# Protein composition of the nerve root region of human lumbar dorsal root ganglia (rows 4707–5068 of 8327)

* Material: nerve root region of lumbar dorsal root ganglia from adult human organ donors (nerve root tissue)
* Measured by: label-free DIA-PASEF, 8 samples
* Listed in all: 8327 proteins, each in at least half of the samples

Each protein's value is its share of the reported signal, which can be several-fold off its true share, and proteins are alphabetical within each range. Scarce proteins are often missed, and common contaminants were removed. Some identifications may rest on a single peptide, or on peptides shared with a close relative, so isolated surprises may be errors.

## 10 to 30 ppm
Symbol	Accession	Protein
AACS	Q86V21	Acetoacetyl-CoA synthetase
ABCA1	O95477	Phospholipid-transporting ATPase ABCA1
ABCA9	Q8IUA7	ATP-binding cassette sub-family A member 9
ABCB1	P08183	ATP-dependent translocase ABCB1
ABCB8	Q9NUT2	Mitochondrial potassium channel ATP-binding subunit
ABHD4	Q8TB40	(Lyso)-N-acylphosphatidylethanolamine lipase
ACSL4	O60488	Long-chain-fatty-acid--CoA ligase 4
ADAMTSL1	Q8N6G6	ADAMTS-like protein 1
AGFG2	O95081	Arf-GAP domain and FG repeat-containing protein 2
AHCTF1	Q8WYP5	Protein ELYS
AK6	Q9Y3D8	Adenylate kinase isoenzyme 6
AKT2	P31751	RAC-beta serine/threonine-protein kinase
AKT3	Q9Y243	RAC-gamma serine/threonine-protein kinase
ALDOB	P05062	Fructose-bisphosphate aldolase B
ALG13	Q9NP73	UDP-N-acetylglucosamine transferase subunit ALG13
AMZ2	Q86W34	Archaemetzincin-2
ANKRD17	O75179	Ankyrin repeat domain-containing protein 17
ANTXR1	Q9H6X2	Anthrax toxin receptor 1
AP3S2	P59780	AP-3 complex subunit sigma-2
APH1A	Q96BI3	Gamma-secretase subunit APH-1A
APOBEC3G	Q9HC16	DNA dC->dU-editing enzyme APOBEC-3G
APOC2	P02655	Apolipoprotein C-II
ARAF	P10398	Serine/threonine-protein kinase A-Raf
ARFGAP3	Q9NP61	ADP-ribosylation factor GTPase-activating protein 3
ARFIP2	P53365	Arfaptin-2
ARHGAP24	Q8N264	Rho GTPase-activating protein 24
ARHGAP26	Q9UNA1	Rho GTPase-activating protein 26
ARHGAP45	Q92619	Rho GTPase-activating protein 45
ARHGAP5	Q13017	Rho GTPase-activating protein 5
ARID1A	O14497	AT-rich interactive domain-containing protein 1A
ARMC6	Q6NXE6	Armadillo repeat-containing protein 6
ARSB	P15848	Arylsulfatase B
ASCC1	Q8N9N2	Activating signal cointegrator 1 complex subunit 1
ASCC2	Q9H1I8	Activating signal cointegrator 1 complex subunit 2
ASRGL1	Q7L266	Isoaspartyl peptidase/L-asparaginase
ATE1	O95260	Arginyl-tRNA--protein transferase 1
ATG16L1	Q676U5	Autophagy-related protein 16-1
ATG2A	Q2TAZ0	Autophagy-related protein 2 homolog A
ATG2B	Q96BY7	Autophagy-related protein 2 homolog B
ATP2C1	P98194	Calcium-transporting ATPase type 2C member 1
AZU1	P20160	Azurocidin
BCL2	P10415	Apoptosis regulator Bcl-2
BCL2L1	Q07817	Bcl-2-like protein 1
BCL7C	Q8WUZ0	B-cell CLL/lymphoma 7 protein family member C
BCR	P11274	Breakpoint cluster region protein
BHMT	Q93088	Betaine--homocysteine S-methyltransferase 1
BICD2	Q8TD16	Protein bicaudal D homolog 2
BLOC1S4	Q9NUP1	Biogenesis of lysosome-related organelles complex 1 subunit 4
BOP1	Q14137	Ribosome biogenesis protein BOP1
BTN3A2	P78410	Butyrophilin subfamily 3 member A2
C2CD2L	O14523	Phospholipid transfer protein C2CD2L
C2orf49	Q9BVC5	Ashwin
CALCOCO1	Q9P1Z2	Calcium-binding and coiled-coil domain-containing protein 1
CARD9	Q9H257	Caspase recruitment domain-containing protein 9
CASTOR1	Q8WTX7	Cytosolic arginine sensor for mTORC1 subunit 1
CCDC39	Q9UFE4	Coiled-coil domain-containing protein 39
CCDC43	Q96MW1	Coiled-coil domain-containing protein 43
CCDC51	Q96ER9	Mitochondrial potassium channel
CCDC86	Q9H6F5	Coiled-coil domain-containing protein 86
CCDC91	Q7Z6B0	Coiled-coil domain-containing protein 91
CCR1	P32246	C-C chemokine receptor type 1
CCZ1	P86791	Vacuolar fusion protein CCZ1 homolog
CELF1	Q92879	CUGBP Elav-like family member 1
CHCHD6	Q9BRQ6	MICOS complex subunit MIC25
CHERP	Q8IWX8	Calcium homeostasis endoplasmic reticulum protein
CHMP7	Q8WUX9	Charged multivesicular body protein 7
CHN1	P15882	N-chimaerin
CIAO3	Q9H6Q4	Cytosolic iron-sulfur assembly component 3
CLCN3	P51790	H(+)/Cl(-) exchange transporter 3
CLCN6	P51797	H(+)/Cl(-) exchange transporter 6
CLEC2L	P0C7M8	C-type lectin domain family 2 member L
CLN5	O75503	Bis(monoacylglycero)phosphate synthase CLN5
CNOT4	O95628	CCR4-NOT transcription complex subunit 4
CNPY3	Q9BT09	Protein canopy homolog 3
CNTFR	P26992	Ciliary neurotrophic factor receptor subunit alpha
COPZ2	Q9P299	Coatomer subunit zeta-2
COX7A1	P24310	Cytochrome c oxidase subunit 7A1, mitochondrial
CPOX	P36551	Oxygen-dependent coproporphyrinogen-III oxidase, mitochondrial
CREBBP	Q92793	CREB-binding protein
CRLF3	Q8IUI8	Cytokine receptor-like factor 3
CRYM	Q14894	Ketimine reductase mu-crystallin
CRYZL1	O95825	Quinone oxidoreductase-like protein 1
CTBS	Q01459	Di-N-acetylchitobiase
CTDNEP1	O95476	CTD nuclear envelope phosphatase 1
CTDSPL	O15194	CTD small phosphatase-like protein
CTR9	Q6PD62	RNA polymerase-associated protein CTR9 homolog
CUX1	CUX1	
D2HGDH	Q8N465	D-2-hydroxyglutarate dehydrogenase, mitochondrial
DAPK1	P53355	Death-associated protein kinase 1
DCAF11	Q8TEB1	DDB1- and CUL4-associated factor 11
DDX24	Q9GZR7	ATP-dependent RNA helicase DDX24
DDX27	Q96GQ7	Probable ATP-dependent RNA helicase DDX27
DDX3Y	O15523	ATP-dependent RNA helicase DDX3Y
DENND1A	Q8TEH3	DENN domain-containing protein 1A
DENND2B	P78524	DENN domain-containing protein 2B
DHRS11	Q6UWP2	Dehydrogenase/reductase SDR family member 11
DIMT1	Q9UNQ2	Dimethyladenosine transferase
DKK3	Q9UBP4	Dickkopf-related protein 3
DLG5	Q8TDM6	Disks large homolog 5
DNAAF5	Q86Y56	Dynein axonemal assembly factor 5
DNAJA4	Q8WW22	DnaJ homolog subfamily A member 4
DNAJB12	Q9NXW2	DnaJ homolog subfamily B member 12
DNAJC17	Q9NVM6	DnaJ homolog subfamily C member 17
DOHH	Q9BU89	Deoxyhypusine hydroxylase
DOK1	Q99704	Docking protein 1
DPAGT1	Q9H3H5	UDP-N-acetylglucosamine--dolichyl-phosphate N-acetylglucosaminephosphotransferase
DSG2	Q14126	Desmoglein-2
DYRK1A	Q13627	Dual specificity tyrosine-phosphorylation-regulated kinase 1A
EARS2	Q5JPH6	Nondiscriminating glutamyl-tRNA synthetase EARS2, mitochondrial
EBF1	Q9UH73	Transcription factor COE1
ECHDC3	Q96DC8	Enoyl-CoA hydratase domain-containing protein 3, mitochondrial
EFR3B	Q9Y2G0	Protein EFR3 homolog B
EHBP1L1	Q8N3D4	EH domain-binding protein 1-like protein 1
EIF2D	P41214	Eukaryotic translation initiation factor 2D
ELP2	Q6IA86	Elongator complex protein 2
EMC10	Q5UCC4	ER membrane protein complex subunit 10
ENGASE	Q8NFI3	Cytosolic endo-beta-N-acetylglucosaminidase
EPHA2	P29317	Ephrin type-A receptor 2
EPHB1	P54762	Ephrin type-B receptor 1
ERG28	Q9UKR5	Ergosterol biosynthetic protein 28 homolog
EXOSC10	Q01780	Exosome complex component 10
FAM120C	Q9NX05	Constitutive coactivator of PPAR-gamma-like protein 2
FAM234A	Q9H0X4	Protein FAM234A
FAM50A	Q14320	Protein FAM50A
FCN3	O75636	Ficolin-3
FNDC3A	Q9Y2H6	Fibronectin type-III domain-containing protein 3A
FOXK1	P85037	Forkhead box protein K1
FUT8	Q9BYC5	Alpha-(1,6)-fucosyltransferase
FZD2	Q14332	Frizzled-2
GATAD2B	Q8WXI9	Transcriptional repressor p66-beta
GET1	O00258	Guided entry of tail-anchored proteins factor 1
GFRA1	P56159	GDNF family receptor alpha-1
GIMAP5	Q96F15	GTPase IMAP family member 5
GMFG	O60234	Glia maturation factor gamma
GNL2	Q13823	Nucleolar GTP-binding protein 2
GNPAT	O15228	Dihydroxyacetone phosphate acyltransferase
GPR89A	B7ZAQ6	Golgi pH regulator A
GRK5	P34947	G protein-coupled receptor kinase 5
GRN	P28799	Progranulin
GRWD1	Q9BQ67	Glutamate-rich WD repeat-containing protein 1
GTF3C3	Q9Y5Q9	General transcription factor 3C polypeptide 3
GTF3C5	Q9Y5Q8	General transcription factor 3C polypeptide 5
HACE1	Q8IYU2	E3 ubiquitin-protein ligase HACE1
HGH1	Q9BTY7	Protein HGH1 homolog
HLA-DQB1	P01920	HLA class II histocompatibility antigen, DQ beta 1 chain
HOMER3	Q9NSC5	Homer protein homolog 3
HSPB11	HSPB11	
HSPB2	Q16082	Heat shock protein beta-2
HYPK	Q9NX55	Huntingtin-interacting protein K
IGF1R	P08069	Insulin-like growth factor 1 receptor
IGHV3-43D	P0DP04	Immunoglobulin heavy variable 3-43D
IGLV9-49	A0A0B4J1Y8	Immunoglobulin lambda variable 9-49
IKBKB	O14920	Inhibitor of nuclear factor kappa-B kinase subunit beta
IL34	Q6ZMJ4	Interleukin-34
IRF2BP2	Q7Z5L9	Interferon regulatory factor 2-binding protein 2
IRF9	Q00978	Interferon regulatory factor 9
ITGA4	P13612	Integrin alpha-4
ITGAX	P20702	Integrin alpha-X
ITM2C	Q9NQX7	Integral membrane protein 2C
ITPRIPL2	Q3MIP1	Inositol 1,4,5-trisphosphate receptor-interacting protein-like 2
JUND	P17535	Transcription factor JunD
KANK3	Q6NY19	KN motif and ankyrin repeat domain-containing protein 3
KATNA1	O75449	Katanin p60 ATPase-containing subunit A1
KCNA1	Q09470	Potassium voltage-gated channel subfamily A member 1
KDM1A	O60341	Lysine-specific histone demethylase 1A
KIF3B	O15066	Kinesin-like protein KIF3B
L2HGDH	Q9H9P8	L-2-hydroxyglutarate dehydrogenase, mitochondrial
LAMC3	Q9Y6N6	Laminin subunit gamma-3
LGI1	O95970	Leucine-rich glioma-inactivated protein 1
LOX	P28300	Protein-lysine 6-oxidase
LPA	P08519	Apolipoprotein(a)
LRBA	P50851	Lipopolysaccharide-responsive and beige-like anchor protein
LRRK1	Q38SD2	Leucine-rich repeat serine/threonine-protein kinase 1
LTN1	O94822	E3 ubiquitin-protein ligase listerin
LUZP1	Q86V48	Leucine zipper protein 1
MADD	Q8WXG6	MAP kinase-activating death domain protein
MAPK8IP1	Q9UQF2	C-Jun-amino-terminal kinase-interacting protein 1
MAPKAPK2	P49137	MAP kinase-activated protein kinase 2
MBD2	Q9UBB5	Methyl-CpG-binding domain protein 2
MELTF	P08582	Melanotransferrin
MFAP2	P55001	Microfibrillar-associated protein 2
MIA2	Q96PC5	Melanoma inhibitory activity protein 2
MIPEP	Q99797	Mitochondrial intermediate peptidase
MLST8	Q9BVC4	Target of rapamycin complex subunit LST8
MPZL2	O60487	Myelin protein zero-like protein 2
MRPL10	Q7Z7H8	Large ribosomal subunit protein uL10m
MRPL12	P52815	Large ribosomal subunit protein bL12m
MRPL19	P49406	Large ribosomal subunit protein bL19m
MRPL3	P09001	Large ribosomal subunit protein uL3m
MRPL37	Q9BZE1	Large ribosomal subunit protein mL37
MRPL46	Q9H2W6	Large ribosomal subunit protein mL46
MRPL55	Q7Z7F7	Large ribosomal subunit protein mL55
MRPL57	Q9BQC6	Large ribosomal subunit protein mL63
MRPS11	P82912	Small ribosomal subunit protein uS11m
MRPS7	Q9Y2R9	Small ribosomal subunit protein uS7m
MRPS9	P82933	Small ribosomal subunit protein uS9m
MRRF	Q96E11	Ribosome-recycling factor, mitochondrial
MSH6	P52701	DNA mismatch repair protein Msh6
MSI2	Q96DH6	RNA-binding protein Musashi homolog 2
MTCL1	Q9Y4B5	Microtubule cross-linking factor 1
MTIF2	P46199	Translation initiation factor IF-2, mitochondrial
MTMR14	Q8NCE2	Phosphatidylinositol-3,5-bisphosphate 3-phosphatase MTMR14
MYLK2	Q9H1R3	Myosin light chain kinase 2, skeletal/cardiac muscle
MYOZ3	Q8TDC0	Myozenin-3
NAA25	Q14CX7	N-alpha-acetyltransferase 25, NatB auxiliary subunit
NAA35	Q5VZE5	N-alpha-acetyltransferase 35, NatC auxiliary subunit
NAALAD2	Q9Y3Q0	N-acetylated-alpha-linked acidic dipeptidase 2
NAT14	Q8WUY8	Probable N-acetyltransferase 14
NCF4	Q15080	Neutrophil cytosol factor 4
NELFA	Q9H3P2	Negative elongation factor A
NGLY1	Q96IV0	Peptide-N(4)-(N-acetyl-beta-glucosaminyl)asparagine amidase
NIFK	Q9BYG3	MKI67 FHA domain-interacting nucleolar phosphoprotein
NIPSNAP3B	Q9BS92	Protein NipSnap homolog 3B
NISCH	Q9Y2I1	Nischarin
NKAIN2	Q5VXU1	Sodium/potassium-transporting ATPase subunit beta-1-interacting protein 2
NKIRAS2	Q9NYR9	NF-kappa-B inhibitor-interacting Ras-like protein 2
NLGN2	Q8NFZ4	Neuroligin-2
NMNAT1	Q9HAN9	Nicotinamide/nicotinic acid mononucleotide adenylyltransferase 1
NRXN1	NRXN1	
NUBP1	P53384	Cytosolic Fe-S cluster assembly factor NUBP1
NUDCD1	Q96RS6	NudC domain-containing protein 1
NUP58	Q9BVL2	Nucleoporin p58/p45
NUP85	Q9BW27	Nuclear pore complex protein Nup85
OSBPL7	Q9BZF2	Oxysterol-binding protein-related protein 7
PANK2	Q9BZ23	Pantothenate kinase 2, mitochondrial
PARP14	Q460N5	Protein mono-ADP-ribosyltransferase PARP14
PARVG	Q9HBI0	Gamma-parvin
PDE4B	Q07343	3',5'-cyclic-AMP phosphodiesterase 4B
PDGFRL	Q15198	Platelet-derived growth factor receptor-like protein
PDPK1	O15530	3-phosphoinositide-dependent protein kinase 1
PDZD8	Q8NEN9	PDZ domain-containing protein 8
PEX3	P56589	Peroxisomal biogenesis factor 3
PHF24	Q9UPV7	PHD finger protein 24
PKN1	Q16512	Serine/threonine-protein kinase N1
PKP4	Q99569	Plakophilin-4
PLCB4	Q15147	1-phosphatidylinositol 4,5-bisphosphate phosphodiesterase beta-4
PLCD4	Q9BRC7	1-phosphatidylinositol 4,5-bisphosphate phosphodiesterase delta-4
PLEKHA5	Q9HAU0	Pleckstrin homology domain-containing family A member 5
PLEKHD1	A6NEE1	Pleckstrin homology domain-containing family D member 1
PLXDC1	Q8IUK5	Plexin domain-containing protein 1
PM20D2	Q8IYS1	Xaa-Arg dipeptidase
PNKD	Q8N490	Probable thioesterase PNKD
PNO1	Q9NRX1	RNA-binding protein PNO1
POLD1	P28340	DNA polymerase delta catalytic subunit
POLDIP3	Q9BY77	Polymerase delta-interacting protein 3
POLR1D	POLR1D	
POLR3D	P05423	DNA-directed RNA polymerase III subunit RPC4
PPIC	P45877	Peptidyl-prolyl cis-trans isomerase C
PPM1H	Q9ULR3	Protein phosphatase 1H
PPP1R10	Q96QC0	Serine/threonine-protein phosphatase 1 regulatory subunit 10
PPP2R1B	P30154	Serine/threonine-protein phosphatase 2A 65 kDa regulatory subunit A beta isoform
PRKAA2	P54646	5'-AMP-activated protein kinase catalytic subunit alpha-2
PRKAG2	Q9UGJ0	5'-AMP-activated protein kinase subunit gamma-2
PROZ	P22891	Vitamin K-dependent protein Z
PTGS1	P23219	Prostaglandin G/H synthase 1
PTPDC1	A2A3K4	Protein tyrosine phosphatase domain-containing protein 1
PTRH2	Q9Y3E5	Peptidyl-tRNA hydrolase 2, mitochondrial
PUM1	Q14671	Pumilio homolog 1
PUS1	Q9Y606	Pseudouridylate synthase 1 homolog
PWP2	Q15269	Periodic tryptophan protein 2 homolog
PYCR2	Q96C36	Pyrroline-5-carboxylate reductase 2
QRICH1	Q2TAL8	Transcriptional regulator QRICH1
QSOX1	O00391	Sulfhydryl oxidase 1
RAB11FIP1	Q6WKZ4	Rab11 family-interacting protein 1
RAB20	Q9NX57	Ras-related protein Rab-20
RAB29	O14966	Ras-related protein Rab-7L1
RABL2A	Q9UBK7	Rab-like protein 2A
RALBP1	Q15311	RalA-binding protein 1
RANBP9	Q96S59	Ran-binding protein 9
RARRES2	Q99969	Retinoic acid receptor responder protein 2
RASA3	Q14644	Ras GTPase-activating protein 3
RBSN	Q9H1K0	Rabenosyn-5
RDH10	Q8IZV5	Retinol dehydrogenase 10
RELL1	Q8IUW5	RELT-like protein 1
RFTN2	Q52LD8	Raftlin-2
RGN	Q15493	Regucalcin
RGS6	P49758	Regulator of G-protein signaling 6
RHBDD2	Q6NTF9	Rhomboid domain-containing protein 2
RIMKLA	Q8IXN7	N-acetylaspartylglutamate synthase A
RIPK1	Q13546	Receptor-interacting serine/threonine-protein kinase 1
RIPOR1	Q6ZS17	Rho family-interacting cell polarization regulator 1
RNASEL	Q05823	2-5A-dependent ribonuclease
RNF123	Q5XPI4	E3 ubiquitin-protein ligase RNF123
ROBO1	Q9Y6N7	Roundabout homolog 1
RPRD1A	Q96P16	Regulation of nuclear pre-mRNA domain-containing protein 1A
RRM1	P23921	Ribonucleoside-diphosphate reductase large subunit
RRP12	Q5JTH9	RRP12-like protein
SAMD9	Q5K651	Sterile alpha motif domain-containing protein 9
SASH3	O75995	SAM and SH3 domain-containing protein 3
SAT2	Q96F10	Thialysine N-epsilon-acetyltransferase
SCN4B	Q8IWT1	Sodium channel regulatory subunit beta-4
SDK2	Q58EX2	Protein sidekick-2
SDSL	Q96GA7	Serine dehydratase-like
SEC61A2	Q9H9S3	Protein transport protein Sec61 subunit alpha isoform 2
SELPLG	Q14242	P-selectin glycoprotein ligand 1
SHC1	P29353	SHC-transforming protein 1
SHC4	Q6S5L8	SHC-transforming protein 4
SHROOM3	Q8TF72	Protein Shroom3
SLC38A2	Q96QD8	Sodium-coupled neutral amino acid symporter 2
SLC39A11	Q8N1S5	Zinc transporter ZIP11
SMNDC1	O75940	Survival of motor neuron-related-splicing factor 30
SNRNP27	Q8WVK2	U4/U6.U5 small nuclear ribonucleoprotein 27 kDa protein
SNRPC	P09234	U1 small nuclear ribonucleoprotein C
SNUPN	O95149	Snurportin-1
SOS1	Q07889	Son of sevenless homolog 1
SPECC1	Q5M775	Cytospin-B
SPOCK2	Q92563	Testican-2
SRP19	P09132	Signal recognition particle 19 kDa protein
STRADA	Q7RTN6	STE20-related kinase adapter protein alpha
STX16	O14662	Syntaxin-16
STX1A	Q16623	Syntaxin-1A
STXBP2	Q15833	Syntaxin-binding protein 2
SUMF1	Q8NBK3	Formylglycine-generating enzyme
SUOX	P51687	Sulfite oxidase, mitochondrial
TADA2B	Q86TJ2	Transcriptional adapter 2-beta
TBRG4	Q969Z0	FAST kinase domain-containing protein 4
TCP11L1	Q9NUJ3	T-complex protein 11-like protein 1
TDP2	O95551	Tyrosyl-DNA phosphodiesterase 2
TEX10	Q9NXF1	Testis-expressed protein 10
TGFBRAP1	Q8WUH2	Transforming growth factor-beta receptor-associated protein 1
THNSL1	Q8IYQ7	Threonine synthase-like 1
TMED8	Q6PL24	Protein TMED8
TMEM222	Q9H0R3	Transmembrane protein 222
TMEM50B	P56557	Transmembrane protein 50B
TOR1A	O14656	Torsin-1A
TOR4A	Q9NXH8	Torsin-4A
TRADD	Q15628	Tumor necrosis factor receptor type 1-associated DEATH domain protein
TRAPPC12	Q8WVT3	Trafficking protein particle complex subunit 12
TRIM47	Q96LD4	E3 ubiquitin-protein ligase TRIM47
TRIO	O75962	Triple functional domain protein
TRIP12	Q14669	E3 ubiquitin-protein ligase TRIP12
TRMT2A	Q8IZ69	tRNA (uracil-5-)-methyltransferase homolog A
TRMT5	Q32P41	tRNA (guanine(37)-N(1))-methyltransferase
TSR1	Q2NL82	Pre-rRNA-processing protein TSR1 homolog
TSSC4	Q9Y5U2	U5 small nuclear ribonucleoprotein TSSC4
TXNRD3	Q86VQ6	Thioredoxin reductase 3
UBE4B	O95155	Ubiquitin conjugation factor E4 B
UBR1	Q8IWV7	E3 ubiquitin-protein ligase UBR1
UBR2	Q8IWV8	E3 ubiquitin-protein ligase UBR2
UBXN7	O94888	UBX domain-containing protein 7
UEVLD	Q8IX04	Ubiquitin-conjugating enzyme E2 variant 3
UNC93B1	Q9H1C4	Protein unc-93 homolog B1
USE1	Q9NZ43	Vesicle transport protein USE1
USP19	O94966	Ubiquitin carboxyl-terminal hydrolase 19
USP32	Q8NFA0	Ubiquitin carboxyl-terminal hydrolase 32
VPS8	Q8N3P4	Vacuolar protein sorting-associated protein 8 homolog
VRK1	Q99986	Serine/threonine-protein kinase VRK1
WAS	P42768	Actin nucleation-promoting factor WAS
WDR33	Q9C0J8	pre-mRNA 3' end processing protein WDR33
WDR43	Q15061	WD repeat-containing protein 43
WDR54	Q9H977	WD repeat-containing protein 54
WDR70	Q9NW82	WD repeat-containing protein 70
WDR81	Q562E7	WD repeat-containing protein 81
XPNPEP3	Q9NQH7	Xaa-Pro aminopeptidase 3
XRCC4	Q13426	DNA repair protein XRCC4
YIPF6	Q96EC8	Protein YIPF6
YTHDF3	Q7Z739	YTH domain-containing family protein 3
ZC3H14	Q6PJT7	Zinc finger CCCH domain-containing protein 14
ZC3H4	Q9UPT8	Zinc finger CCCH domain-containing protein 4
ZC3HC1	Q86WB0	Zinc finger C3HC-type protein 1
ZHX2	Q9Y6X8	Zinc fingers and homeoboxes protein 2
ZMYND8	Q9ULU4	MYND-type zinc finger-containing chromatin reader ZMYND8